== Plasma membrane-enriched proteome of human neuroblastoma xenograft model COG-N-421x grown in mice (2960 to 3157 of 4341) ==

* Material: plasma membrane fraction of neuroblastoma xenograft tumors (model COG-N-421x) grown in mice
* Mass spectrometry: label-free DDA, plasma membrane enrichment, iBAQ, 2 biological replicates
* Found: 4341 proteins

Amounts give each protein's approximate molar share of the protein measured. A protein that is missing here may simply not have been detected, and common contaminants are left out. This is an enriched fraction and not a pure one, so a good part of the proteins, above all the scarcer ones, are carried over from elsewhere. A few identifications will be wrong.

rank	gene	accession	protein	amount (ppm)	found_in	usual_location
2960	C1GALT1C1	Q96EU7	C1GALT1-specific chaperone 1	7.2	1/2	membrane
2961	P3H1	Q32P28	Prolyl 3-hydroxylase 1	7.2	2/2	endoplasmic reticulum and secreted
2962	EML4	Q9HC35	Echinoderm microtubule-associated protein-like 4	7.2	2/2	cytoplasm and cytoskeleton
2963	PLCB4	Q15147	1-phosphatidylinositol 4,5-bisphosphate phosphodiesterase beta-4	7.2	2/2	cell membrane
2964	DLGAP4	Q9Y2H0	Disks large-associated protein 4	7.2	2/2	membrane
2965	LMF2	Q9BU23	Lipase maturation factor 2	7.2	2/2	endoplasmic reticulum
2966	CMSS1	Q9BQ75	Protein CMSS1	7.2	2/2	
2967	SMARCD1	Q96GM5	SWI/SNF-related matrix-associated actin-dependent regulator of chromatin subfamily D member 1	7.2	2/2	nucleus
2968	MRPL2	Q5T653	Large ribosomal subunit protein uL2m	7.2	1/2	mitochondrion
2969	DDX46	Q7L014	Probable ATP-dependent RNA helicase DDX46	7.2	2/2	nucleus and cajal body
2970	STK11IP	Q8N1F8	Serine/threonine-protein kinase 11-interacting protein	7.2	2/2	cytoplasm
2971	PICK1	Q9NRD5	PRKCA-binding protein	7.2	2/2	cytoplasm and perinuclear region
2972	ELP3	Q9H9T3	Elongator complex protein 3	7.1	2/2	cytoplasm and nucleus
2973	RRP12	Q5JTH9	RRP12-like protein	7.1	2/2	nucleus and nucleolus
2974	SEPHS1	P49903	Selenide, water dikinase 1	7.1	2/2	cell membrane and nucleus
2975	FLAD1	Q8NFF5	FAD synthase	7.1	2/2	mitochondrion and cytoplasm
2976	TRMT10C	Q7L0Y3	tRNA methyltransferase 10 homolog C	7.1	2/2	mitochondrion
2977	CLPP	Q16740	ATP-dependent Clp protease proteolytic subunit, mitochondrial	7.1	1/2	mitochondrion
2978	SCARA3	Q6AZY7	Scavenger receptor class A member 3	7.1	1/2	endoplasmic reticulum and Golgi
2979	SCD5	Q86SK9	Stearoyl-CoA desaturase 5	7.1	2/2	endoplasmic reticulum
2980	POLA2	Q14181	DNA polymerase alpha subunit B	7.1	1/2	nucleus
2981	MRPL40	Q9NQ50	Large ribosomal subunit protein mL40	7.1	1/2	mitochondrion
2982	GEMIN6	Q8WXD5	Gem-associated protein 6	7	1/2	nucleus and nucleoplasm
2983	ZNRD2	O60232	Protein ZNRD2	7	2/2	cytoplasm
2984	GRAMD4	Q6IC98	GRAM domain-containing protein 4	7	1/2	mitochondrion and endoplasmic reticulum
2985	JAK1	P23458	Tyrosine-protein kinase JAK1	7	1/2	endomembrane system
2986	SGCB	Q16585	Beta-sarcoglycan	7	1/2	cell membrane and sarcolemma
2987	ISLR	O14498	Immunoglobulin superfamily containing leucine-rich repeat protein	7	1/2	secreted
2988	PSMD9	O00233	26S proteasome non-ATPase regulatory subunit 9	7	1/2	
2989	HDLBP	Q00341	Vigilin	7	2/2	cytoplasm and nucleus
2990	MLST8	Q9BVC4	Target of rapamycin complex subunit LST8	7	2/2	lysosome and cytoplasm
2991	APBA2	Q99767	Amyloid-beta A4 precursor protein-binding family A member 2	7	2/2	
2992	DUSP12	Q9UNI6	Dual specificity protein phosphatase 12	7	2/2	nucleus and cytoplasm
2993	TXNL4A	P83876	Thioredoxin-like protein 4A	7	1/2	nucleus
2994	PTPN12	Q05209	Tyrosine-protein phosphatase non-receptor type 12	7	2/2	cytoplasm and cell junction
2995	SKIC2	Q15477	Superkiller complex protein 2	7	2/2	nucleus and cytoplasm
2996	TSPAN33	Q86UF1	Tetraspanin-33	7	1/2	cell membrane and cell junction
2997	SH3GL1	Q99961	Endophilin-A2	7	1/2	cytoplasm and early endosome membrane
2998	PIP5K1A	Q99755	Phosphatidylinositol 4-phosphate 5-kinase type-1 alpha	6.9	2/2	cell membrane and cytoplasm
2999	PIP4K2C	Q8TBX8	Phosphatidylinositol 5-phosphate 4-kinase type-2 gamma	6.9	1/2	endoplasmic reticulum and cytoplasm
3000	MRPL24	Q96A35	Large ribosomal subunit protein uL24m	6.9	2/2	mitochondrion
3001	SEPTIN5	Q99719	Septin-5	6.9	2/2	cytoplasm and cytoskeleton
3002	MRPS18B	Q9Y676	Small ribosomal subunit protein mS40	6.9	1/2	mitochondrion
3003	SMC1A	Q14683	Structural maintenance of chromosomes protein 1A	6.9	2/2	nucleus and chromosome
3004	CLASP1	Q7Z460	CLIP-associating protein 1	6.9	2/2	cytoplasm and cytoskeleton
3005	HSPA1L	P34931	Heat shock 70 kDa protein 1-like	6.8	2/2	
3006	PQBP1	O60828	Polyglutamine-binding protein 1	6.8	1/2	nucleus and cytoplasmic granule
3007	ATAT1	Q5SQI0	Alpha-tubulin N-acetyltransferase 1	6.8	2/2	cytoplasm and membrane
3008	FBXO22	Q8NEZ5	F-box only protein 22	6.8	2/2	cytoplasm and nucleus
3009	ABCF2	Q9UG63	ATP-binding cassette sub-family F member 2	6.8	2/2	
3010	PALS2	Q9NZW5	Protein PALS2	6.8	2/2	membrane
3011	TST	Q16762	Thiosulfate sulfurtransferase	6.8	1/2	mitochondrion
3012	CAVIN2	O95810	Caveolae-associated protein 2	6.8	1/2	cytoplasm and cytosol
3013	SLC33A1	O00400	Acetyl-coenzyme A transporter 1	6.8	2/2	endoplasmic reticulum
3014	RPS6KA3	P51812	Ribosomal protein S6 kinase alpha-3	6.7	2/2	nucleus and cytoplasm
3015	MTCL1	Q9Y4B5	Microtubule cross-linking factor 1	6.7	2/2	lateral cell membrane and apical cell membrane
3016	POU2F2	P09086	POU domain, class 2, transcription factor 2	6.7	1/2	cytoplasm and nucleus
3017	MRPS35	P82673	Small ribosomal subunit protein mS35	6.7	2/2	mitochondrion
3018	ADCY3	O60266	Adenylate cyclase type 3	6.7	2/2	cell membrane and cytoplasm
3019	MAPT	P10636	Microtubule-associated protein tau	6.7	2/2	cytoplasm and cytosol
3020	GEMIN5	Q8TEQ6	Gem-associated protein 5	6.7	2/2	nucleus and nucleoplasm
3021	LTV1	Q96GA3	Protein LTV1 homolog	6.7	1/2	cytoplasm
3022	ARHGEF1	Q92888	Rho guanine nucleotide exchange factor 1	6.7	2/2	cytoplasm and membrane
3023	PAM	P19021	Peptidyl-glycine alpha-amidating monooxygenase	6.7	2/2	cytoplasmic vesicle and secretory vesicle membrane
3024	POLR2A	P24928	DNA-directed RNA polymerase II subunit RPB1	6.7	2/2	nucleus and cytoplasm
3025	RNF114	Q9Y508	E3 ubiquitin-protein ligase RNF114	6.7	1/2	cytoplasm and nucleus
3026	UROD	P06132	Uroporphyrinogen decarboxylase	6.7	2/2	cytoplasm and cytosol
3027	UGCG	Q16739	Ceramide glucosyltransferase	6.7	1/2	Golgi
3028	GNPAT	O15228	Dihydroxyacetone phosphate acyltransferase	6.7	2/2	peroxisome
3029	RASA3	Q14644	Ras GTPase-activating protein 3	6.6	2/2	cell membrane
3030	CPOX	P36551	Oxygen-dependent coproporphyrinogen-III oxidase, mitochondrial	6.6	2/2	mitochondrion
3031	AMFR	Q9UKV5	E3 ubiquitin-protein ligase AMFR	6.6	2/2	endoplasmic reticulum
3032	ASAH1	Q13510	Acid ceramidase	6.6	2/2	lysosome and secreted
3033	PEX5	P50542	Peroxisomal targeting signal 1 receptor	6.6	2/2	cytoplasm and cytosol
3034	NAA15	Q9BXJ9	N-alpha-acetyltransferase 15, NatA auxiliary subunit	6.6	2/2	cytoplasm and nucleus
3035	UNC93B1	Q9H1C4	Protein unc-93 homolog B1	6.6	2/2	endoplasmic reticulum and endosome
3036	PXDN	Q92626	Peroxidasin homolog	6.6	2/2	secreted and extracellular space
3037	SRGAP2	O75044	SLIT-ROBO Rho GTPase-activating protein 2	6.5	2/2	cell membrane and cell projection
3038	PABPN1	Q86U42	Polyadenylate-binding protein 2	6.5	1/2	nucleus and cytoplasm
3039	RPAP3	Q9H6T3	RNA polymerase II-associated protein 3	6.5	2/2	
3040	SLC6A11	P48066	Sodium- and chloride-dependent GABA transporter 3	6.5	2/2	cell membrane
3041	STX18	Q9P2W9	Syntaxin-18	6.5	1/2	endoplasmic reticulum and Golgi
3042	CAPN1	P07384	Calpain-1 catalytic subunit	6.5	2/2	cytoplasm and cell membrane
3043	ASF1B	Q9NVP2	Histone chaperone ASF1B	6.5	1/2	nucleus and cytoplasm
3044	DDX23	Q9BUQ8	Probable ATP-dependent RNA helicase DDX23	6.5	2/2	nucleus and chromosome
3045	CNTNAP4	Q9C0A0	Contactin-associated protein-like 4	6.5	2/2	presynaptic cell membrane
3046	ARMCX2	Q7L311	Armadillo repeat-containing X-linked protein 2	6.5	2/2	mitochondrion
3047	KCTD5	Q9NXV2	BTB/POZ domain-containing protein KCTD5	6.5	2/2	cytoplasm and cytosol
3048	HTT	P42858	Huntingtin	6.5	2/2	cytoplasm and nucleus
3049	NRSN2	Q9GZP1	Neurensin-2	6.5	1/2	membrane
3050	COMTD1	Q86VU5	Catechol O-methyltransferase domain-containing protein 1	6.5	1/2	membrane
3051	DNAJC19	Q96DA6	Mitochondrial import inner membrane translocase subunit TIM14	6.4	1/2	mitochondrion
3052	PLIN2	Q99541	Perilipin-2	6.4	2/2	membrane and lipid droplet
3053	SNTB2	Q13425	Beta-2-syntrophin	6.4	1/2	membrane and cytoplasmic vesicle
3054	TELO2	Q9Y4R8	Telomere length regulation protein TEL2 homolog	6.4	2/2	cytoplasm and membrane
3055	CORO1B	Q9BR76	Coronin-1B	6.4	1/2	cytoplasm and cytoskeleton
3056	VPS37C	A5D8V6	Vacuolar protein sorting-associated protein 37C	6.4	1/2	late endosome membrane
3057	KIF26B	Q2KJY2	Kinesin-like protein KIF26B	6.4	2/2	cytoplasm and cytoskeleton
3058	EIF2B3	Q9NR50	Translation initiation factor eIF2B subunit gamma	6.4	2/2	cytoplasm and cytosol
3059	TLE3	Q04726	Transducin-like enhancer protein 3	6.4	2/2	nucleus
3060	RAB29	O14966	Ras-related protein Rab-7L1	6.3	2/2	cell membrane and cytoplasm
3061	F2	P00734	Prothrombin	6.3	2/2	secreted and extracellular space
3062	FAM114A2	Q9NRY5	Protein FAM114A2	6.3	2/2	
3063	HOOK1	Q9UJC3	Protein Hook homolog 1	6.3	2/2	cytoplasm and cytoskeleton
3064	THBS1	P07996	Thrombospondin-1	6.3	2/2	secreted and cell surface
3065	PSMD8	P48556	26S proteasome non-ATPase regulatory subunit 8	6.3	2/2	
3066	CSNK1E	P49674	Casein kinase I isoform epsilon	6.3	2/2	cytoplasm and nucleus
3067	ABCC5	O15440	ATP-binding cassette sub-family C member 5	6.3	2/2	basolateral cell membrane and Golgi
3068	PRPF40A	O75400	Pre-mRNA-processing factor 40 homolog A	6.3	2/2	nucleus
3069	PTGIS	Q16647	Prostacyclin synthase	6.3	2/2	endoplasmic reticulum
3070	MRPL55	Q7Z7F7	Large ribosomal subunit protein mL55	6.3	1/2	mitochondrion
3071	TPP1	O14773	Tripeptidyl-peptidase 1	6.3	1/2	lysosome and melanosome
3072	FBXO21	O94952	F-box only protein 21	6.2	1/2	
3073	ABCB1	P08183	ATP-dependent translocase ABCB1	6.2	2/2	cell membrane and apical cell membrane
3074	MMP14	P50281	Matrix metalloproteinase-14	6.2	1/2	cell membrane and melanosome
3075	ARFIP1	P53367	Arfaptin-1	6.2	1/2	Golgi
3076	PC	P11498	Pyruvate carboxylase, mitochondrial	6.2	2/2	mitochondrion
3077	TMOD3	Q9NYL9	Tropomodulin-3	6.2	2/2	cytoplasm and cytoskeleton
3078	TMEM50B	P56557	Transmembrane protein 50B	6.2	1/2	endoplasmic reticulum and Golgi
3079	NLGN2	Q8NFZ4	Neuroligin-2	6.2	2/2	cell membrane and postsynaptic cell membrane
3080	EXOC3	O60645	Exocyst complex component 3	6.2	1/2	cytoplasm and perinuclear region
3081	NELFB	Q8WX92	Negative elongation factor B	6.2	1/2	nucleus
3082	ANTXR1	Q9H6X2	Anthrax toxin receptor 1	6.2	2/2	cell membrane and cell projection
3083	FKRP	Q9H9S5	Ribitol 5-phosphate transferase FKRP	6.1	2/2	Golgi and secreted
3084	SLC43A2	Q8N370	Large neutral amino acids transporter small subunit 4	6.1	1/2	cell membrane and basolateral cell membrane
3085	SMAD4	Q13485	Mothers against decapentaplegic homolog 4	6.1	2/2	cytoplasm and nucleus
3086	PREPL	Q4J6C6	Prolyl endopeptidase-like	6.1	2/2	cytoplasm and cytosol
3087	FAM163A	Q96GL9	Protein FAM163A	6.1	1/2	membrane
3088	SLC35G2	Q8TBE7	Solute carrier family 35 member G2	6.1	1/2	cell membrane and cytoplasmic vesicle
3089	DAAM1	Q9Y4D1	Disheveled-associated activator of morphogenesis 1	6.1	2/2	cytoplasm and cytoskeleton
3090	DCTD	P32321	Deoxycytidylate deaminase	6.1	1/2	
3091	SLC9A7	Q96T83	Sodium/hydrogen exchanger 7	6	1/2	Golgi and recycling endosome membrane
3092	ARL2	P36404	ADP-ribosylation factor-like protein 2	6	1/2	mitochondrion and cytoplasm
3093	NXF1	Q9UBU9	Nuclear RNA export factor 1	6	2/2	nucleus and nucleoplasm
3094	MAP2K4	P45985	Dual specificity mitogen-activated protein kinase kinase 4	6	2/2	cytoplasm and nucleus
3095	HEXA	P06865	Beta-hexosaminidase subunit alpha	6	2/2	lysosome
3096	DOCK10	Q96BY6	Dedicator of cytokinesis protein 10	6	2/2	nucleus and cytoplasm
3097	SNAP91	O60641	Clathrin coat assembly protein AP180	5.9	2/2	cell membrane and membrane
3098	METAP1	P53582	Methionine aminopeptidase 1	5.9	2/2	cytoplasm
3099	TMEM132A	Q24JP5	Transmembrane protein 132A	5.9	2/2	Golgi and endoplasmic reticulum
3100	GLCCI1	Q86VQ1	Glucocorticoid-induced transcript 1 protein	5.9	2/2	
3101	UQCC1	Q9NVA1	Ubiquinol-cytochrome c reductase complex assembly factor 1	5.9	1/2	mitochondrion and cytoplasmic vesicle
3102	GOT2	P00505	Aspartate aminotransferase, mitochondrial	5.9	1/2	mitochondrion and cell membrane
3103	APEH	P13798	Acylamino-acid-releasing enzyme	5.9	2/2	cytoplasm
3104	MYCBP2	O75592	E3 ubiquitin-protein ligase MYCBP2	5.9	2/2	nucleus and cell projection
3105	TP53RK	Q96S44	EKC/KEOPS complex subunit TP53RK	5.9	1/2	cytoplasm and nucleus
3106	SLC25A29	Q8N8R3	Mitochondrial basic amino acids transporter	5.9	1/2	mitochondrion
3107	TMOD2	Q9NZR1	Tropomodulin-2	5.9	2/2	cytoplasm and cytoskeleton
3108	CYFIP2	Q96F07	Cytoplasmic FMR1-interacting protein 2	5.9	2/2	cytoplasm and nucleus
3109	RAP1GDS1	P52306	Rap1 GTPase-GDP dissociation stimulator 1	5.8	2/2	cytoplasm and cytosol
3110	SMU1	Q2TAY7	WD40 repeat-containing protein SMU1	5.8	2/2	cytoplasm and nucleus
3111	FAM163B	P0C2L3	Protein FAM163B	5.8	1/2	membrane
3112	SLC20A1	Q8WUM9	Sodium-dependent phosphate transporter 1	5.8	1/2	cell membrane
3113	NSUN2	Q08J23	RNA cytosine C(5)-methyltransferase NSUN2	5.8	2/2	nucleus and nucleolus
3114	EXOC5	O00471	Exocyst complex component 5	5.8	2/2	cytoplasm and midbody
3115	FNTA	P49354	Protein farnesyltransferase/geranylgeranyltransferase type-1 subunit alpha	5.8	2/2	
3116	MICAL1	Q8TDZ2	[F-actin]-monooxygenase MICAL1	5.8	2/2	cytoplasm and cytoskeleton
3117	GSK3A	P49840	Glycogen synthase kinase-3 alpha	5.8	1/2	
3118	NECTIN3	Q9NQS3	Nectin-3	5.8	1/2	cell membrane and postsynaptic cell membrane
3119	WBP2	Q969T9	WW domain-binding protein 2	5.8	1/2	cytoplasm and nucleus
3120	COMMD5	Q9GZQ3	COMM domain-containing protein 5	5.8	2/2	cytoplasm and nucleus
3121	CDKN2AIP	Q9NXV6	CDKN2A-interacting protein	5.8	2/2	nucleus and nucleoplasm
3122	UHRF1	Q96T88	E3 ubiquitin-protein ligase UHRF1	5.8	1/2	nucleus
3123	TOM1	O60784	Target of Myb1 membrane trafficking protein	5.8	1/2	cytoplasm and endosome membrane
3124	MRPS22	P82650	Small ribosomal subunit protein mS22	5.8	2/2	mitochondrion
3125	HDAC6	Q9UBN7	Protein deacetylase HDAC6	5.8	2/2	cytoplasm and cytoskeleton
3126	SLC26A2	P50443	Sulfate transporter	5.7	1/2	cell membrane and apical cell membrane
3127	USP11	P51784	Ubiquitin carboxyl-terminal hydrolase 11	5.7	2/2	nucleus and cytoplasm
3128	ATG4B	Q9Y4P1	Cysteine protease ATG4B	5.7	2/2	cytoplasm and cytosol
3129	DDX47	Q9H0S4	Probable ATP-dependent RNA helicase DDX47	5.7	2/2	nucleus and nucleolus
3130	ECPAS	Q5VYK3	Proteasome adapter and scaffold protein ECM29	5.7	2/2	endoplasmic reticulum and endosome
3131	ARHGEF28	Q8N1W1	Rho guanine nucleotide exchange factor 28	5.7	2/2	cytoplasm and cell membrane
3132	CLMN	Q96JQ2	Calmin	5.7	2/2	membrane
3133	ABCA1	O95477	Phospholipid-transporting ATPase ABCA1	5.7	2/2	cell membrane and endosome
3134	SNX17	Q15036	Sorting nexin-17	5.7	2/2	cytoplasm and early endosome
3135	SLMAP	Q14BN4	Sarcolemmal membrane-associated protein	5.7	1/2	cell membrane and sarcolemma
3136	NOP2	P46087	28S rRNA (cytosine(4447)-C(5))-methyltransferase	5.7	1/2	nucleus and nucleolus
3137	CFB	P00751	Complement factor B	5.7	2/2	secreted and cell surface
3138	TRMT61A	Q96FX7	tRNA (adenine(58)-N(1))-methyltransferase catalytic subunit TRMT61A	5.7	2/2	nucleus
3139	PYCR3	Q53H96	Pyrroline-5-carboxylate reductase 3	5.7	1/2	cytoplasm
3140	RBM14	Q96PK6	RNA-binding protein 14	5.7	1/2	nucleus and nucleolus
3141	KPNA4	O00629	Importin subunit alpha-3	5.7	1/2	cytoplasm and nucleus
3142	EXOC1	Q9NV70	Exocyst complex component 1	5.6	2/2	midbody and midbody ring
3143	MMTAG2	Q9BU76	Multiple myeloma tumor-associated protein 2	5.6	2/2	
3144	UQCC4	Q4G0I0	Ubiquinol-cytochrome c reductase complex assembly factor 4	5.6	1/2	mitochondrion
3145	GRIPAP1	Q4V328	GRIP1-associated protein 1	5.6	2/2	early endosome membrane and recycling endosome membrane
3146	TRAPPC4	Q9Y296	Trafficking protein particle complex subunit 4	5.6	2/2	postsynaptic cell membrane and Golgi
3147	STAT1	P42224	Signal transducer and activator of transcription 1-alpha/beta	5.6	2/2	cytoplasm and nucleus
3148	OSBPL9	Q96SU4	Oxysterol-binding protein-related protein 9	5.6	2/2	late endosome membrane and Golgi
3149	EXOSC2	Q13868	Exosome complex component RRP4	5.6	2/2	cytoplasm and nucleus
3150	MRPS7	Q9Y2R9	Small ribosomal subunit protein uS7m	5.6	1/2	mitochondrion
3151	SNAP29	O95721	Synaptosomal-associated protein 29	5.6	1/2	cytoplasm and Golgi
3152	SRRT	Q9BXP5	Serrate RNA effector molecule homolog	5.6	2/2	nucleus and nucleoplasm
3153	CNTN4	Q8IWV2	Contactin-4	5.6	2/2	cell membrane and secreted
3154	MORF4L1	Q9UBU8	Mortality factor 4-like protein 1	5.6	1/2	nucleus
3155	CAPG	P40121	Macrophage-capping protein	5.5	2/2	nucleus and cytoplasm
3156	CCDC93	Q567U6	Coiled-coil domain-containing protein 93	5.5	1/2	early endosome
3157	BROX	Q5VW32	BRO1 domain-containing protein BROX	5.5	2/2	nucleus